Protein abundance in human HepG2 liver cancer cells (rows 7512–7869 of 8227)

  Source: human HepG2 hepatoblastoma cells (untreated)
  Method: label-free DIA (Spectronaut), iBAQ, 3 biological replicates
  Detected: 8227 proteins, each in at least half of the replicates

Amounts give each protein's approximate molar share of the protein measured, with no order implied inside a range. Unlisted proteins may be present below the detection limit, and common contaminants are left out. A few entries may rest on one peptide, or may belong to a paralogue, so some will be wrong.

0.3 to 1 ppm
Gene	Accession	Protein name
ABCA13	Q86UQ4	ATP-binding cassette sub-family A member 13
ABCG2	Q9UNQ0	Broad substrate specificity ATP-binding cassette transporter ABCG2
ADAM15	Q13444	Disintegrin and metalloproteinase domain-containing protein 15
AGTPBP1	Q9UPW5	Cytosolic carboxypeptidase 1
AHDC1	Q5TGY3	Transcription factor Gibbin
ANKRD30B	Q9BXX2	Ankyrin repeat domain-containing protein 30B
ANKRD50	Q9ULJ7	Ankyrin repeat domain-containing protein 50
AP4B1	Q9Y6B7	AP-4 complex subunit beta-1
ARHGAP10	A1A4S6	Rho GTPase-activating protein 10
ARMC5	Q96C12	Armadillo repeat-containing protein 5
ARR3	P36575	Arrestin-C
ASXL1	Q8IXJ9	Polycomb group protein ASXL1
ATAD3C	Q5T2N8	ATPase family AAA domain-containing protein 3C
ATP1B4	Q9UN42	Protein ATP1B4
BBX	Q8WY36	HMG box transcription factor BBX
BCAR3	O75815	Breast cancer anti-estrogen resistance protein 3
BNIP2	Q12982	BCL2/adenovirus E1B 19 kDa protein-interacting protein 2
BOLA1	Q9Y3E2	BolA-like protein 1
C6orf136	Q5SQH8	Uncharacterized protein C6orf136
CFAP54	Q96N23	Cilia- and flagella-associated protein 54
CHFR	Q96EP1	E3 ubiquitin-protein ligase CHFR
CNOT6	Q9ULM6	CCR4-NOT transcription complex subunit 6
COL6A5	A8TX70	Collagen alpha-5(VI) chain
COP1	Q8NHY2	E3 ubiquitin-protein ligase COP1
CPM	P14384	Carboxypeptidase M
CPN1	P15169	Carboxypeptidase N catalytic chain
DENND11	A4D1U4	DENN domain-containing protein 11
DOP1B	Q9Y3R5	Protein DOP1B
ECHDC2	Q86YB7	Enoyl-CoA hydratase domain-containing protein 2, mitochondrial
ELOVL1	Q9BW60	Very long chain fatty acid elongase 1
EME1	Q96AY2	Structure-specific endonuclease subunit EME1
EPHB2	P29323	Ephrin type-B receptor 2
ERICH1	Q86X53	Glutamate-rich protein 1
EXO1	Q9UQ84	Exonuclease 1
FNIP2	Q9P278	Folliculin-interacting protein 2
FOSL1	P15407	Fos-related antigen 1
FOSL2	P15408	Fos-related antigen 2
GGNBP2	Q9H3C7	Gametogenetin-binding protein 2
GLCE	O94923	D-glucuronyl C5-epimerase
HACE1	Q8IYU2	E3 ubiquitin-protein ligase HACE1
HECTD4	Q9Y4D8	Probable E3 ubiquitin-protein ligase HECTD4
HEG1	Q9ULI3	Protein HEG homolog 1
HGSNAT	Q68CP4	Heparan-alpha-glucosaminide N-acetyltransferase
HSPA12B	Q96MM6	Heat shock 70 kDa protein 12B
ICE2	Q659A1	Little elongation complex subunit 2
IFT140	Q96RY7	Intraflagellar transport protein 140 homolog
IFT172	Q9UG01	Intraflagellar transport protein 172 homolog
IL17RA	Q96F46	Interleukin-17 receptor A
ING2	Q9H160	Inhibitor of growth protein 2
INO80	Q9ULG1	Chromatin-remodeling ATPase INO80
KCTD7	Q96MP8	BTB/POZ domain-containing protein KCTD7
KDM2B	Q8NHM5	Lysine-specific demethylase 2B
KIF5C	O60282	Kinesin heavy chain isoform 5C
LAMA1	P25391	Laminin subunit alpha-1
LAMA4	Q16363	Laminin subunit alpha-4
LPIN1	Q14693	Phosphatidate phosphatase LPIN1
LRP8	Q14114	Low-density lipoprotein receptor-related protein 8
LSM11	P83369	U7 snRNA-associated Sm-like protein LSm11
MAML1	Q92585	Mastermind-like protein 1
MAP4K2	Q12851	Mitogen-activated protein kinase kinase kinase kinase 2
MARCHF7	Q9H992	E3 ubiquitin-protein ligase MARCHF7
MARF1	Q9Y4F3	Meiosis regulator and mRNA stability factor 1
MARK1	Q9P0L2	Serine/threonine-protein kinase MARK1
MBD4	O95243	Methyl-CpG-binding domain protein 4
MBTPS2	O43462	Membrane-bound transcription factor site-2 protease
MED13	Q9UHV7	Mediator of RNA polymerase II transcription subunit 13
MELK	Q14680	Maternal embryonic leucine zipper kinase
MIER2	Q8N344	Mesoderm induction early response protein 2
MME	P08473	Neprilysin
NAT9	Q9BTE0	Alpha/beta-tubulin-N-acetyltransferase 9
NAV1	Q8NEY1	Neuron navigator 1
NEURL4	Q96JN8	Neuralized-like protein 4
NKIRAS1	Q9NYS0	NF-kappa-B inhibitor-interacting Ras-like protein 1
NPHP3	Q7Z494	Nephrocystin-3
OIP5	O43482	Protein Mis18-beta
PAN2	Q504Q3	PAN2-PAN3 deadenylation complex catalytic subunit PAN2
PDCD7	Q8N8D1	Programmed cell death protein 7
PEX12	O00623	Peroxisome assembly protein 12
PGGHG	Q32M88	Protein-glucosylgalactosylhydroxylysine glucosidase
PNPLA8	Q9NP80	Calcium-independent phospholipase A2-gamma
PPP1R16A	Q96I34	Protein phosphatase 1 regulatory subunit 16A
PRSS8	Q16651	Prostasin
PSRC1	Q6PGN9	Proline/serine-rich coiled-coil protein 1
PTPN18	Q99952	Tyrosine-protein phosphatase non-receptor type 18
PYROXD1	Q8WU10	Pyridine nucleotide-disulfide oxidoreductase domain-containing protein 1
RAB3A	P20336	Ras-related protein Rab-3A
RAP1GAP2	Q684P5	Rap1 GTPase-activating protein 2
RC3H2	Q9HBD1	Roquin-2
RGS3	P49796	Regulator of G-protein signaling 3
RIC1	Q4ADV7	Guanine nucleotide exchange factor subunit RIC1
RINL	Q6ZS11	Ras and Rab interactor-like protein
RNF13	O43567	E3 ubiquitin-protein ligase RNF13
RNF168	Q8IYW5	E3 ubiquitin-protein ligase RNF168
RNF216	Q9NWF9	E3 ubiquitin-protein ligase RNF216
RPGR	Q92834	X-linked retinitis pigmentosa GTPase regulator
RWDD2B	P57060	RWD domain-containing protein 2B
SACS	Q9NZJ4	Sacsin
SCAND1	P57086	SCAN domain-containing protein 1
SERPINA6	P08185	Corticosteroid-binding globulin
SHQ1	Q6PI26	Protein SHQ1 homolog
SIVA1	O15304	Apoptosis regulatory protein Siva
SLC25A25	Q6KCM7	Mitochondrial adenyl nucleotide antiporter SLC25A25
SLC30A10	Q6XR72	Calcium/manganese antiporter SLC30A10
SLC38A9	Q8NBW4	Neutral amino acid transporter 9
SLC44A2	Q8IWA5	Choline transporter-like protein 2
SLC5A3	P53794	Sodium/myo-inositol cotransporter
SLC66A2	Q8N2U9	Solute carrier family 66 member 2
SLC6A17	Q9H1V8	Sodium-dependent neutral amino acid transporter SLC6A17
SLIT2	O94813	Slit homolog 2 protein
SMPDL3B	Q92485	Acid sphingomyelinase-like phosphodiesterase 3b
SOX6	P35712	Transcription factor SOX-6
SPHKAP	Q2M3C7	A-kinase anchor protein SPHKAP
SSH1	Q8WYL5	Protein phosphatase Slingshot homolog 1
STN1	Q9H668	CST complex subunit STN1
SULT1C4	O75897	Sulfotransferase 1C4
TBC1D8	O95759	TBC1 domain family member 8
TECPR2	O15040	Tectonin beta-propeller repeat-containing protein 2
TM2D2	Q9BX73	TM2 domain-containing protein 2
TMC6	Q7Z403	Transmembrane channel-like protein 6
TMEM131L	A2VDJ0	Transmembrane protein 131-like
TMEM184A	Q6ZMB5	Transmembrane protein 184A
TMEM86B	Q8N661	Lysoplasmalogenase TMEM86B
TNRC6C	Q9HCJ0	Trinucleotide repeat-containing gene 6C protein
TRPV4	Q9HBA0	Transient receptor potential cation channel subfamily V member 4
UBN1	Q9NPG3	Ubinuclein-1
VAMP4	O75379	Vesicle-associated membrane protein 4
VSIG10L	Q86VR7	V-set and immunoglobulin domain-containing protein 10-like
WDR76	Q9H967	WD repeat-containing protein 76
WDSUB1	Q8N9V3	WD repeat, SAM and U-box domain-containing protein 1
WHR1	P49842	Winged helix repair factor 1
WWC1	Q8IX03	Protein KIBRA
XPR1	Q9UBH6	Solute carrier family 53 member 1
XRCC3	O43542	DNA repair protein XRCC3
ZDHHC12	Q96GR4	Palmitoyltransferase ZDHHC12
ZDHHC18	Q9NUE0	Palmitoyltransferase ZDHHC18
ZER1	Q7Z7L7	Protein zer-1 homolog
ZHX1	Q9UKY1	Zinc fingers and homeoboxes protein 1
ZNF672	Q499Z4	Zinc finger protein 672

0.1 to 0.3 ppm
Gene	Accession	Protein
ABCA3	Q99758	Phospholipid-transporting ATPase ABCA3
ABCB11	O95342	Bile salt export pump
ABLIM3	O94929	Actin-binding LIM protein 3
ALDH8A1	Q9H2A2	2-aminomuconic semialdehyde dehydrogenase
AMN	Q9BXJ7	Protein amnionless
APC	P25054	Adenomatous polyposis coli protein
ARHGAP11A	Q6P4F7	Rho GTPase-activating protein 11A
ARHGEF35	A5YM69	Rho guanine nucleotide exchange factor 35
ARSD	P51689	Arylsulfatase D
ASH1L	Q9NR48	Histone-lysine N-methyltransferase ASH1L
BBS2	Q9BXC9	BBSome complex member BBS2
BBS7	Q8IWZ6	BBSome complex member BBS7
BCL3	P20749	B-cell lymphoma 3 protein
BNIP3	Q12983	BCL2/adenovirus E1B 19 kDa protein-interacting protein 3
BTK	Q06187	Tyrosine-protein kinase BTK
C1orf159	Q96HA4	Uncharacterized protein C1orf159
CABLES1	Q8TDN4	CDK5 and ABL1 enzyme substrate 1
CCDC14	Q49A88	Coiled-coil domain-containing protein 14
CCDC61	Q9Y6R9	Centrosomal protein CCDC61
CCDC82	Q8N4S0	Coiled-coil domain-containing protein 82
CCHCR1	Q8TD31	Coiled-coil alpha-helical rod protein 1
CCNE1	P24864	G1/S-specific cyclin-E1
CCP110	O43303	Centriolar coiled-coil protein of 110 kDa
CD163L1	Q9NR16	Scavenger receptor cysteine-rich type 1 protein M160
CDK19	Q9BWU1	Cyclin-dependent kinase 19
CDR2L	Q86X02	Cerebellar degeneration-related protein 2-like
CENPN	Q96H22	Centromere protein N
CEP350	Q5VT06	Centrosome-associated protein 350
CHD6	Q8TD26	Chromodomain-helicase-DNA-binding protein 6
CHD9	Q3L8U1	Chromodomain-helicase-DNA-binding protein 9
CLSTN1	O94985	Calsyntenin-1
CNKSR1	Q969H4	Connector enhancer of kinase suppressor of ras 1
COA8	Q96IL0	Cytochrome c oxidase assembly factor 8
COL14A1	Q05707	Collagen alpha-1(XIV) chain
COL4A1	P02462	Collagen alpha-1(IV) chain
CREB3L3	Q68CJ9	Cyclic AMP-responsive element-binding protein 3-like protein 3
CRYBG2	Q8N1P7	Beta/gamma crystallin domain-containing protein 2
CTAG2	O75638	Cancer/testis antigen 2
CUEDC1	Q9NWM3	CUE domain-containing protein 1
CYLD	Q9NQC7	Ubiquitin carboxyl-terminal hydrolase CYLD
DBNDD1	Q9H9R9	Dysbindin domain-containing protein 1
DENND5B	Q6ZUT9	DENN domain-containing protein 5B
DGKE	P52429	Diacylglycerol kinase epsilon
DGKQ	P52824	Diacylglycerol kinase theta
DLG2	Q15700	Disks large homolog 2
DMGDH	Q9UI17	Dimethylglycine dehydrogenase, mitochondrial
DMWD	Q09019	Dystrophia myotonica WD repeat-containing protein
DNAAF2	Q9NVR5	Protein kintoun
DNMT3B	Q9UBC3	DNA (cytosine-5)-methyltransferase 3B
DPP6	P42658	A-type potassium channel modulatory protein DPP6
DSEL	Q8IZU8	Dermatan-sulfate epimerase-like protein
EIF2AK1	Q9BQI3	Eukaryotic translation initiation factor 2-alpha kinase 1
EMID1	Q96A84	EMI domain-containing protein 1
ENTR1	Q96C92	Endosome-associated-trafficking regulator 1
EPG5	Q9HCE0	Ectopic P granules protein 5 homolog
ERCC8	Q13216	DNA excision repair protein ERCC-8
ETV3	P41162	ETS translocation variant 3
EVL	Q9UI08	Ena/VASP-like protein
EXTL3	O43909	Exostosin-like 3
FAM200C	Q8IZ13	Protein FAM200C
FANCA	O15360	Fanconi anemia group A protein
FANCG	O15287	Fanconi anemia group G protein
FBXO42	Q6P3S6	F-box only protein 42
FERRY3	Q9NQ89	Ferry endosomal RAB5 effector complex subunit 3
FGD5	Q6ZNL6	FYVE, RhoGEF and PH domain-containing protein 5
FGFR1OP2	Q9NVK5	FGFR1 oncogene partner 2
FIRRM	Q9NSG2	FIGNL1-interacting regulator of recombination and mitosis
FLT1	P17948	Vascular endothelial growth factor receptor 1
FMNL1	O95466	Formin-like protein 1
FOXC2	Q99958	Forkhead box protein C2
FOXO3	O43524	Forkhead box protein O3
FUT11	Q495W5	GDP-fucose protein O-fucosyltransferase 4
FYN	P06241	Tyrosine-protein kinase Fyn
GMIP	Q9P107	GEM-interacting protein
GON4L	Q3T8J9	GON-4-like protein
GPBP1L1	Q9HC44	Vasculin-like protein 1
GPRIN3	Q6ZVF9	G protein-regulated inducer of neurite outgrowth 3
HAUS7	Q99871	HAUS augmin-like complex subunit 7
HGF	P14210	Hepatocyte growth factor
HMBOX1	Q6NT76	Homeobox-containing protein 1
IFI44	Q8TCB0	Interferon-induced protein 44
IGDCC3	Q8IVU1	Immunoglobulin superfamily DCC subclass member 3
IGFBP3	P17936	Insulin-like growth factor-binding protein 3
IL2RA	P01589	Interleukin-2 receptor subunit alpha
IQSEC2	Q5JU85	IQ motif and SEC7 domain-containing protein 2
ITFG2	Q969R8	KICSTOR complex protein ITFG2
ITGA9	Q13797	Integrin alpha-9
ITGB2	P05107	Integrin beta-2
JADE2	Q9NQC1	E3 ubiquitin-protein ligase Jade-2
JAM3	Q9BX67	Junctional adhesion molecule C
KALRN	O60229	Kalirin
KANSL2	Q9H9L4	KAT8 regulatory NSL complex subunit 2
KAT5	Q92993	Histone acetyltransferase KAT5
KBTBD7	Q8WVZ9	Kelch repeat and BTB domain-containing protein 7
KLHL12	Q53G59	Kelch-like protein 12
LIMCH1	Q9UPQ0	LIM and calponin homology domains-containing protein 1
LIN37	Q96GY3	Protein lin-37 homolog
LMF1	Q96S06	Lipase maturation factor 1
LOXL4	Q96JB6	Lysyl oxidase homolog 4
LRRK2	Q5S007	Leucine-rich repeat serine/threonine-protein kinase 2
LZTS3	O60299	Leucine zipper putative tumor suppressor 3
MAP3K1	Q13233	Mitogen-activated protein kinase kinase kinase 1
MCC	P23508	Colorectal mutant cancer protein
MCF2L	O15068	Guanine nucleotide exchange factor DBS
MEIS1	O00470	Homeobox protein Meis1
MFSD6	Q6ZSS7	Major facilitator superfamily domain-containing protein 6
MIIP	Q5JXC2	Migration and invasion-inhibitory protein
MNT	Q99583	Max-binding protein MNT
MSH5	O43196	MutS protein homolog 5
MXRA7	P84157	Matrix-remodeling-associated protein 7
MYT1L	Q9UL68	Myelin transcription factor 1-like protein
NAV3	Q8IVL0	Neuron navigator 3
NCKAP5L	Q9HCH0	Nck-associated protein 5-like
NEK5	Q6P3R8	Serine/threonine-protein kinase Nek5
NOSTRIN	Q8IVI9	Nostrin
NPC1L1	Q9UHC9	NPC1-like intracellular cholesterol transporter 1
NR3C2	P08235	Mineralocorticoid receptor
NUDT18	Q6ZVK8	8-oxo-dGDP phosphatase NUDT18
NYNRIN	Q9P2P1	Protein NYNRIN
OGFOD2	Q6N063	2-oxoglutarate and iron-dependent oxygenase domain-containing protein 2
OMA1	Q96E52	Metalloendopeptidase OMA1, mitochondrial
OR6C1	Q96RD1	Olfactory receptor 6C1
PABIR2	Q7Z309	PABIR family member 2
PAN3	Q58A45	PAN2-PAN3 deadenylation complex subunit PAN3
PCDH9	Q9HC56	Protocadherin-9
PCDHA2	Q9Y5H9	Protocadherin alpha-2
PCNT	O95613	Pericentrin
PCSK9	Q8NBP7	Proprotein convertase subtilisin/kexin type 9
PDIA2	Q13087	Protein disulfide-isomerase A2
PEAK1	Q9H792	Inactive tyrosine-protein kinase PEAK1
PEX10	O60683	Peroxisome biogenesis factor 10
PHF20L1	A8MW92	PHD finger protein 20-like protein 1
PHLPP1	O60346	PH domain leucine-rich repeat-containing protein phosphatase 1
PLEKHH2	Q8IVE3	Pleckstrin homology domain-containing family H member 2
PLEKHM2	Q8IWE5	Pleckstrin homology domain-containing family M member 2
PLTP	P55058	Phospholipid transfer protein
PNMA6A	P0CW24	Paraneoplastic antigen-like protein 6A
POLE2	P56282	DNA polymerase epsilon subunit 2
PPM1L	Q5SGD2	Protein phosphatase 1L
PREX2	Q70Z35	Phosphatidylinositol 3,4,5-trisphosphate-dependent Rac exchanger 2 protein
PRTG	Q2VWP7	Protogenin
PRUNE2	Q8WUY3	Protein prune homolog 2
PTPN14	Q15678	Tyrosine-protein phosphatase non-receptor type 14
RAB11FIP3	O75154	Rab11 family-interacting protein 3
RANGRF	Q9HD47	Ran guanine nucleotide release factor
RBM20	Q5T481	RNA-binding protein 20
RCHY1	Q96PM5	RING finger and CHY zinc finger domain-containing protein 1
RGS12	O14924	Regulator of G-protein signaling 12
RIN2	Q8WYP3	Ras and Rab interactor 2
RIT1	Q92963	GTP-binding protein Rit1
RLF	Q13129	Zinc finger protein Rlf
RNF141	Q8WVD5	RING finger protein 141
RNF6	Q9Y252	E3 ubiquitin-protein ligase RNF6
RPL36A	P83881	Large ribosomal subunit protein eL42
SATB2	Q9UPW6	DNA-binding protein SATB2
SCAP	Q12770	Sterol regulatory element-binding protein cleavage-activating protein
SCML4	Q8N228	Sex comb on midleg-like protein 4
SEMA3E	O15041	Semaphorin-3E
SFR1	Q86XK3	Swi5-dependent recombination DNA repair protein 1 homolog
SGO2	Q562F6	Shugoshin 2
SIPA1L1	O43166	Signal-induced proliferation-associated 1-like protein 1
SKA3	Q8IX90	Spindle and kinetochore-associated protein 3
SLC17A9	Q9BYT1	Voltage-gated purine nucleotide uniporter SLC17A9
SLC19A2	O60779	Thiamine transporter 1
SLC35F2	Q8IXU6	Solute carrier family 35 member F2
SLC6A9	P48067	Sodium- and chloride-dependent glycine transporter 1
SLFN14	P0C7P3	Protein SLFN14
SMCR8	Q8TEV9	Guanine nucleotide exchange protein SMCR8
SNAPC2	Q13487	snRNA-activating protein complex subunit 2
SP2	Q02086	Transcription factor Sp2
SPOP	O43791	Speckle-type POZ protein
SSTR2	P30874	Somatostatin receptor type 2
STAG3	Q9UJ98	Cohesin subunit SA-3
STARD9	Q9P2P6	StAR-related lipid transfer protein 9
STX2	P32856	Syntaxin-2
TAS2R1	Q9NYW7	Taste receptor type 2 member 1
TEP1	Q99973	Telomerase protein component 1
TEPSIN	Q96N21	AP-4 complex accessory subunit Tepsin
TFE3	P19532	Transcription factor E3
TFR2	Q9UP52	Transferrin receptor protein 2
THEMIS2	Q5TEJ8	Protein THEMIS2
TINF2	Q9BSI4	TERF1-interacting nuclear factor 2
TKTL2	Q9H0I9	Transketolase-like protein 2
TM4SF1	P30408	Transmembrane 4 L6 family member 1
TMCC1	O94876	Transmembrane and coiled-coil domains protein 1
TMEM87B	Q96K49	Transmembrane protein 87B
TNIK	Q9UKE5	TRAF2 and NCK-interacting protein kinase
TNK1	Q13470	Non-receptor tyrosine-protein kinase TNK1
TNRC18	O15417	Trinucleotide repeat-containing gene 18 protein
TPST2	O60704	Protein-tyrosine sulfotransferase 2
TRIB3	Q96RU7	Tribbles homolog 3
TRIM23	P36406	E3 ubiquitin-protein ligase TRIM23
TSTD2	Q5T7W7	Thiosulfate sulfurtransferase/rhodanese-like domain-containing protein 2
TTC39B	Q5VTQ0	Tetratricopeptide repeat protein 39B
TUBGCP5	Q96RT8	Gamma-tubulin complex component 5
UBN2	Q6ZU65	Ubinuclein-2
UNC13C	Q8NB66	Protein unc-13 homolog C
USP30	Q70CQ3	Ubiquitin carboxyl-terminal hydrolase 30
WASH6P	Q9NQA3	WAS protein family homolog 6
WASHC2C	Q9Y4E1	WASH complex subunit 2C
WDFY2	Q96P53	WD repeat and FYVE domain-containing protein 2
XIRP1	Q702N8	Xin actin-binding repeat-containing protein 1
ZBTB11	O95625	Zinc finger and BTB domain-containing protein 11
ZEB2	O60315	Zinc finger E-box-binding homeobox 2
ZFP82	Q8N141	Zinc finger protein 82 homolog
ZNF131	P52739	Zinc finger protein 131
ZNF189	O75820	Zinc finger protein 189
ZNF277	Q9NRM2	Zinc finger protein 277
ZNF316	A6NFI3	Zinc finger protein 316
ZNF433	Q8N7K0	Zinc finger protein 433
ZNF532	Q9HCE3	Zinc finger protein 532
ZNF574	Q6ZN55	Zinc finger protein 574
ZNF644	Q9H582	Zinc finger protein 644
ZNF646	O15015	Zinc finger protein 646
ZNF669	Q96BR6	Zinc finger protein 669
ZNF703	Q9H7S9	Zinc finger protein 703
ZNF710	Q8N1W2	Zinc finger protein 710
ZNF746	Q6NUN9	Zinc finger protein 746
ZNF791	Q3KP31	Zinc finger protein 791
ZRANB3	Q5FWF4	DNA annealing helicase and endonuclease ZRANB3